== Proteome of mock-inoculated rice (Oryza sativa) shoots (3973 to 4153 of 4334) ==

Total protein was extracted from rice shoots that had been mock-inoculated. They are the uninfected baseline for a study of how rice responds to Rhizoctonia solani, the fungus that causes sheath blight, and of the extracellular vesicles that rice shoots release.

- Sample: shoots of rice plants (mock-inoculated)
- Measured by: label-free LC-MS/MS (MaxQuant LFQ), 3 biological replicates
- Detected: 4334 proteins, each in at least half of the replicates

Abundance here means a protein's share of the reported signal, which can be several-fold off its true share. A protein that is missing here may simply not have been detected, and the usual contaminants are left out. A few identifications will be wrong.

Os01g0263600 protein (Os01g0263600) [A0A0P0V1B4]: 4.1 ppm; Os02g0290400 protein (Os02g0290400) [Q6K882]: 4.1 ppm; Os01g0620100 protein (Os01g0620100) [Q5ZBF5]: 4.1 ppm; pectinesterase (LOC_Os10g26680) [Q7XEU2]: 4.1 ppm; Putative bifunctional dihydrofolate reductase-thymidylate synthase (Os12g0446900) [Q2QRX6]: 4.1 ppm; Homeobox-leucine zipper protein ROC8 (ROC8) [Q69T58]: 4.1 ppm; Large ribosomal subunit protein uL29m (Os06g0128500) [Q658I1]: 4.1 ppm; ALA-interacting subunit (Os02g0173800) [Q6H511]: 4 ppm, found in 2 of 3; Os06g0151900 protein (Os06g0151900) [Q0DEH8]: 4 ppm; Os02g0722500 protein (Os02g0722500) [Q6Z653]: 4 ppm; Glycosyltransferase (Os07g0503300) [Q6Z481]: 4 ppm; Os01g0715400 protein (Os01g0715400) [A0A0P0V7G8]: 4 ppm; Os04g0561600 protein (Os04g0561600) [Q0JB20]: 4 ppm; DNA polymerase alpha subunit B (Os12g0242900) [Q0IP63]: 4 ppm; beta-ketoacyl-[acyl-carrier-protein] synthase I (Os07g0616200) [Q8H3I6]: 4 ppm; Ras-related protein RGP2 (RGP2) [Q40723]: 4 ppm; Os04g0555500 protein (Os04g0555500) [Q0JB56]: 4 ppm; Os04g0261400 protein (Os04g0261400) [Q7F9J2]: 3.9 ppm; Os05g0585900 protein (Os05g0585900) [Q6I583]: 3.9 ppm; Os01g0712600 protein (Os01g0712600) [B9EZ42]: 3.9 ppm, found in 2 of 3; DEAD-box ATP-dependent RNA helicase 35B (Os06g0697200/Os02g0150100) [Q5Z6G5]: 3.9 ppm.
Deoxymugineic acid synthase 1 (DMAS1) [Q10PE7]: 3.9 ppm, found in 2 of 3; Os07g0421866 protein (Os07g0421866) [A0A0N7KNC0]: 3.9 ppm; Os08g0223766 protein (Os08g0223766) [A0A0P0XDE1]: 3.9 ppm; Leucine-rich repeat transmembrane protein kinase 1, putative, expressed (LOC_Os03g08550) [Q10QT7]: 3.9 ppm, found in 2 of 3; Armadillo/beta-catenin-like repeat family protein, expressed (LOC_Os10g05730) [Q33B25]: 3.9 ppm; Long chain base biosynthesis protein 2a (Os11g0516000/Os01g0928800) [Q2R3K3]: 3.9 ppm; Os12g0478200 protein (Os12g0478200) [C7JA48]: 3.9 ppm; Os09g0469950 protein (Os09g0469950) [A0A0N7KQY9]: 3.9 ppm; Translocation protein SEC62 (Os02g0435000) [Q67U13]: 3.9 ppm, found in 2 of 3; Os09g0115600 protein (Os09g0115600) [Q6YW97]: 3.9 ppm; Os09g0491772 protein (Os09g0491772) [B9G4B3]: 3.8 ppm; Os07g0683600 protein (Os07g0683600) [A0A0N7KP29]: 3.8 ppm, found in 2 of 3; Dehydrin family protein, expressed (LOC_Os03g45280) [Q40711]: 3.8 ppm; Os06g0155300 protein (Os06g0155300) [Q5VMB6]: 3.8 ppm; Phosphatidate cytidylyltransferase (Os01g0758400) [A0A0P0V8C6]: 3.8 ppm; Probable Ufm1-specific protease (Os12g0285500) [Q0INW1]: 3.8 ppm; Os05g0141700 protein (Os05g0141700) [Q75KG7]: 3.8 ppm; Os03g0143800 protein (Os03g0143800) [A0A0P0VSX5]: 3.8 ppm; BTB/POZ domain and ankyrin repeat-containing protein NH5.1 (NH5.1/NH5.2) [Q2RAQ5]: 3.8 ppm; Os06g0572400 protein (Os06g0572400) [Q5Z619]: 3.8 ppm, found in 2 of 3; Os03g0722100 protein (Os03g0722100) [Q0DP16]: 3.8 ppm.
Os11g0479232 protein (Os11g0479232) [A0A0P0Y212]: 3.8 ppm; 1-aminocyclopropane-1-carboxylate oxidase (Os05g0149400) [Q65XE5]: 3.8 ppm; Os01g0963300 protein (Os01g0963300) [Q5JMS0]: 3.7 ppm; Os01g0155400 protein (Os01g0155400) [A0A0P0UYD8]: 3.7 ppm; UDP-N-acetylmuramoyl-L-alanyl-D-glutamate--2,6-diaminopimelate ligase MurE homolog, chloroplastic (MURE) [Q94LU9]: 3.7 ppm; alpha,alpha-trehalose-phosphate synthase (UDP-forming) (Os08g0414700) [Q6Z548]: 3.7 ppm, found in 2 of 3; Ribosomal RNA-processing protein 40 (Os01g0891400) [Q5JLX2]: 3.7 ppm; Os01g0716200 protein (Os01g0716200) [Q5JMB8]: 3.7 ppm; chitinase (Os01g0860500) [O49827]: 3.7 ppm; HAP3 subunit of HAP complex (OsHAP3D) [Q942Y5]: 3.7 ppm; Anthranilate synthase alpha subunit 1, chloroplastic (ASA1) [Q94GF1]: 3.7 ppm; glycerol-3-phosphate dehydrogenase (Os04g0224900) [Q0JEP5]: 3.7 ppm; Os09g0266000 protein (Os09g0266000) [Q67TV4]: 3.7 ppm; Mannan endo-1,4-beta-mannosidase 1 (MAN1) [Q0JKM9]: 3.7 ppm, found in 2 of 3; Phosphoinositide phospholipase C (LOC_Os12g37560) [Q2QNK1]: 3.7 ppm; non-specific serine/threonine protein kinase (Os04g0430000) [Q0JD58]: 3.7 ppm; S-acyltransferase (Os09g0508300) [Q0J0H9]: 3.7 ppm; Os01g0148700 protein (Os01g0148700) [Q5ZED9]: 3.7 ppm; Protein SUPPRESSOR OF GENE SILENCING 3 homolog (SGS3) [Q2QWE9]: 3.7 ppm; Os07g0498800 protein (Os07g0498800) [A0A0P0X6J3]: 3.7 ppm, found in 2 of 3; Non-lysosomal glucosylceramidase (LOC_Os11g13810) [Q2R859]: 3.7 ppm.
LRR receptor kinase BAK1 (BAK1) [Q6Z4U4]: 3.7 ppm; Fucosyltransferase (Os08g0472600) [Q6ZDE5]: 3.6 ppm, found in 2 of 3; Small ribosomal subunit protein mS29 (Os07g0202900) [Q0D7X1]: 3.6 ppm; Os01g0642900 protein (Os01g0642900) [Q5VP75]: 3.6 ppm; NAD(P)H-quinone oxidoreductase subunit I, chloroplastic (ndhI) [P0C386]: 3.6 ppm, found in 2 of 3; glucan endo-1,3-beta-D-glucosidase (Os07g0510200) [Q6Z4B2]: 3.6 ppm; Os02g0146900 protein (Os02g0146900) [Q6Z2Z1]: 3.6 ppm; Os08g0267300 protein (Os08g0267300) [Q6YTJ6]: 3.5 ppm, found in 2 of 3; 5'-3' exoribonuclease (LOC_Os03g58060) [Q6F378]: 3.5 ppm; Expressed protein (LOC_Os03g48110) [Q6AVU9]: 3.5 ppm, found in 2 of 3; Reticulon-like protein (Os07g0142000) [Q8H4K6]: 3.5 ppm; Os01g0672500 protein (Os01g0672500) [Q0JKI5]: 3.5 ppm; Uroporphyrinogen-III synthase, chloroplastic (UROS) [Q10QR9]: 3.5 ppm; Protein arginine methyltransferase NDUFAF7 (Os01g0588800) [Q5ZC77]: 3.5 ppm; Metallopeptidase family M24 containing protein, expressed (LOC_Os12g37640) [Q2QNJ1]: 3.5 ppm; Probable zinc metalloprotease EGY1, chloroplastic (EGY1) [Q852K0]: 3.5 ppm; Os07g0656800 protein (Os07g0656800) [Q0D402]: 3.5 ppm; Molybdopterin synthase catalytic subunit (MOCS2) [Q6Z2X3]: 3.5 ppm; Actin-related protein 3 (ARP3) [Q6K908]: 3.4 ppm; Os06g0704400 protein (Os06g0704400) [Q0D9Q1]: 3.4 ppm; Os01g0700000 protein (Os01g0700000) [Q5N8I8]: 3.4 ppm.
Os05g0526200 protein (Os05g0526200) [Q65X91]: 3.4 ppm; Os04g0608400 protein (Os04g0608400) [A0A0N7KJN6]: 3.4 ppm; Os04g0528100 protein (Os04g0528100) [Q7XKI3]: 3.4 ppm; Os10g0422075 protein (Os10g0422075) [A0A0P0XU81]: 3.4 ppm, found in 2 of 3; NAD(P)H-quinone oxidoreductase subunit 1, chloroplastic (ndhA) [P12124]: 3.4 ppm; Probable calcium-binding protein CML10 (CML10) [Q8RZB5]: 3.4 ppm; Os02g0235900 protein (Os02g0235900) [A0A0P0VGV3]: 3.4 ppm; Os04g0155000 protein (Os04g0155000) [A0A0P0W6I4]: 3.4 ppm; Os01g0188100 protein (Os01g0188100) [Q5SND7]: 3.4 ppm; Large ribosomal subunit protein uL23m (Os07g0415200) [Q7EYV4]: 3.4 ppm; Os06g0168000 protein (Os06g0168000) [A0A0N7KLL5]: 3.4 ppm; Os10g0422000 protein (Os10g0422000) [Q0IXM4]: 3.4 ppm; Os12g0500700 protein (LOC_Os12g31640) [Q2QQB3]: 3.4 ppm; Os03g0666100 protein (Os03g0666100) [A0A0P0W117]: 3.3 ppm; Probable UDP-arabinose 4-epimerase 2 (UEL-2/UEL-1/UEL-3) [Q8H0B6]: 3.3 ppm; Os08g0542900 protein (Os08g0542900) [Q6ZJG0]: 3.3 ppm; Os05g0110100 protein (Os05g0110100) [Q65XW5]: 3.3 ppm, found in 2 of 3; Xylan O-acetyltransferase 6 (XOAT6/XOAT2/XOAT5) [Q10MX2]: 3.3 ppm; Exportin-T (Os07g0613300) [Q8H3A7]: 3.3 ppm; Os02g0504100 protein (Os02g0504100) [B7EFP2]: 3.3 ppm; Cellulose synthase A catalytic subunit 4 [UDP-forming] (CESA4) [Q5JN63]: 3.3 ppm.
Target of rapamycin complex subunit LST8 (LST8) [Q9AYE4]: 3.3 ppm, found in 2 of 3; DEAD-box ATP-dependent RNA helicase 42 (Os08g0159900/Os08g0154200) [Q84UQ1]: 3.3 ppm; Os12g0283800 protein (Os12g0283800) [Q0INW6]: 3.3 ppm; Os08g0486200 protein (Os08g0486200) [Q6ZDR7]: 3.3 ppm; NAC domain-containing protein 20 (NAC20/NAC26) [Q9FTY0]: 3.3 ppm; Phosphoenolpyruvate/phosphate translocator 2, chloroplastic (PPT2) [Q84QU8]: 3.3 ppm; 2-C-methyl-D-erythritol 2,4-cyclodiphosphate synthase, chloroplastic (ISPF) [Q6EPN6]: 3.3 ppm; Expressed protein (LOC_Os03g16120) [Q10NJ2]: 3.3 ppm; Os05g0406000 protein (Os05g0406000) [Q0DI98]: 3.2 ppm; Os04g0438500 protein (Os04g0438500) [Q7XRA6]: 3.2 ppm; Os02g0717100 protein (Os02g0717100) [Q6ZGV2]: 3.2 ppm; Pyridoxal phosphate homeostasis protein (Os01g0950866) [B9EWG6]: 3.2 ppm; non-specific serine/threonine protein kinase (Os07g0507300) [Q7EZ28]: 3.2 ppm; CASP-like protein 2A1 (Os04g0281900) [Q0JEF7]: 3.2 ppm; Expressed protein (LOC_Os10g35560) [Q7G2F7]: 3.2 ppm; Os04g0532400 protein (Os04g0532400) [Q7X7F0]: 3.2 ppm; Os05g0178000 protein (Os05g0178000) [Q6AT13]: 3.1 ppm, found in 2 of 3; Os03g0786800 protein (Os03g0786800) [Q0DMY2]: 3.1 ppm; DNA-(apurinic or apyrimidinic site) endonuclease (Os01g0801000) [Q5VQJ9]: 3.1 ppm; Elongin-C (LOC_Os11g48030) [Q53NW5]: 3.1 ppm, found in 2 of 3; Os04g0629000 protein (Os04g0629000) [A0A0P0WF94]: 3.1 ppm.
ABC transporter family protein, expressed (LOC_Os03g46740) [Q10FF1]: 3.1 ppm; prolycopene isomerase (Os11g0572700) [B0L964]: 3.1 ppm; Os09g0567000 protein (Os09g0567000) [Q652L9]: 3.1 ppm; Probable protein phosphatase 2C 58 (Os06g0651600) [Q67UP9]: 3.1 ppm; Os09g0308900 protein (Os09g0308900) [Q69L46]: 3.1 ppm; UMP-CMP kinase 1 (Os06g0109600) [Q5VRN0]: 3 ppm; Os08g0480500 protein (Os08g0480500) [Q6Z240]: 3 ppm; Os04g0446200 protein (Os04g0446200) [A0A0P0WAL8]: 3 ppm; glucan endo-1,3-beta-D-glucosidase (LOC_Os03g57880) [Q852K4]: 3 ppm, found in 2 of 3; Os07g0405100 protein (Os07g0405100) [Q0D730]: 3 ppm; Peptide deformylase 1B, chloroplastic (PDF1B) [Q5VNN5]: 3 ppm; Os02g0661000 protein (Os02g0661000) [A0A0N7KFT8]: 3 ppm; Os08g0517300 protein (Os08g0517300) [Q7EZ93]: 3 ppm; Glycosyltransferase (Os04g0324100) [Q0JE53]: 3 ppm, found in 2 of 3; Os07g0628700 protein (Os07g0628700) [Q0D4F7]: 3 ppm; Beta-galactosidase 5 (Os03g0165400) [Q10RB4]: 2.9 ppm, found in 2 of 3; glucan endo-1,3-beta-D-glucosidase (Os06g0607000) [A0A0P0WYH6]: 2.9 ppm, found in 2 of 3; Ribosomal RNA-processing protein 43 (Os11g0311300) [Q53M91]: 2.9 ppm; Os04g0244800 protein (Os04g0244800) [Q7XWS9]: 2.9 ppm; Os03g0108400 protein (LOC_Os03g01810) [Q10SX2]: 2.9 ppm, found in 2 of 3; Os09g0491676 protein (Os09g0491676) [B7EA34]: 2.9 ppm, found in 2 of 3.
Os04g0638100 protein (Os04g0638100) [Q0J9P7]: 2.9 ppm; Histidine-containing phosphotransfer protein 1 (AHP1) [Q6VAK3]: 2.9 ppm; Os05g0180400 protein (Os05g0180400) [Q5KQK3]: 2.9 ppm; Os07g0645100 protein (Os07g0645100) [Q0D457]: 2.9 ppm; Os02g0795300 protein (Os02g0795300) [A0A0P0VQW4]: 2.9 ppm; Os12g0178000 protein (Os12g0178000) [A0A0P0Y7S8]: 2.9 ppm, found in 2 of 3; Os09g0515100 protein (Os09g0515100) [Q69IM3]: 2.9 ppm; Os02g0137000 protein (Os02g0137000) [Q0E448]: 2.8 ppm, found in 2 of 3; Os03g0213400 protein (Os03g0213400) [Q0DU12]: 2.8 ppm; Os03g0853800 protein (Os03g0853800) [Q0DLP2]: 2.8 ppm, found in 2 of 3; Heat shock protein (Os01g0239100) [Q9FTT4]: 2.8 ppm; Copper transporter 5.1 (COPT5.1) [Q69P80]: 2.8 ppm; non-specific serine/threonine protein kinase (Os05g0125200) [Q6L4L2]: 2.8 ppm; Os01g0772200 protein (Os01g0772200) [C7IWS5]: 2.8 ppm; Protein G1-like6 (G1L6) [Q6K5X1]: 2.8 ppm; Casein kinase II subunit alpha (LOC_Os03g10940) [Q10Q71]: 2.8 ppm; Receptor-like serine/threonine-protein kinase (Os06g0494100) [Q0DC23]: 2.8 ppm; glutathione transferase (Os09g0544400) [A0A0P0XQK1]: 2.8 ppm, found in 2 of 3; Receptor-like serine/threonine-protein kinase (Os01g0889900) [Q8LQH1]: 2.8 ppm; Os08g0205200 protein (Os08g0205200) [A0A0P0XCV7]: 2.8 ppm; Cell wall hydroxyproline-rich glycoprotein (Os05g0180300) [Q5KQK4]: 2.7 ppm, found in 2 of 3.
Xylan O-acetyltransferase 3 (XOAT3/XOAT4/XOAT10/…) [Q2QYW3]: 2.7 ppm, found in 2 of 3; Probable protein phosphatase 2C 44 (Os04g0609600) [Q0JAA0]: 2.7 ppm, found in 2 of 3; Os01g0702300 protein (Os01g0702300) [A0A0P0V749]: 2.7 ppm, found in 2 of 3; Os09g0465800 protein (Os09g0465800) [Q6YXI0]: 2.7 ppm, found in 2 of 3; Thaumatin-like protein (Os12g0628600) [P31110]: 2.7 ppm; glutathione transferase (Os01g0369700) [Q5ZC86]: 2.7 ppm; Os05g0419000 protein (Os05g0419000) [Q60DW4]: 2.7 ppm, found in 2 of 3; Chloride channel protein (Os02g0558100) [Q6YVX5]: 2.7 ppm; Os02g0202300 protein (Os02g0202300) [Q0E2Z5]: 2.6 ppm; Glycosyltransferase (Os05g0526800) [Q65X86]: 2.6 ppm; Os03g0626200 protein (Os03g0626200) [B9F9T3]: 2.6 ppm, found in 2 of 3; Os06g0237300 protein (Os06g0237300) [Q67VC7]: 2.6 ppm; Os12g0225200 protein (Os12g0225200) [A0A0P0Y8A9]: 2.6 ppm.